Macaca fascicularis PSMD1 26S proteasome non-ATPase regulatory subunit 1 [A0A2K5U0W1]

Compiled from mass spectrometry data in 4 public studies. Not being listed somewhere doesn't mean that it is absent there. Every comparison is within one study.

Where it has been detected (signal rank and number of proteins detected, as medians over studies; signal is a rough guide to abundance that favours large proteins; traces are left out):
* sperm  rank 190 of 1500 (1 study)
* cerebral cortex  rank 710 of 5300 (1 study)
* spinal cord  rank 790 of 5200 (1 study)
* liver  rank 1500 of 4300 (1 study)

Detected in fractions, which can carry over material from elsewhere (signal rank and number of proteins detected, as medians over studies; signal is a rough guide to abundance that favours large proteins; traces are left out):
* cerebral cortex, synaptosomes  rank 1400 of 7900 (1 study)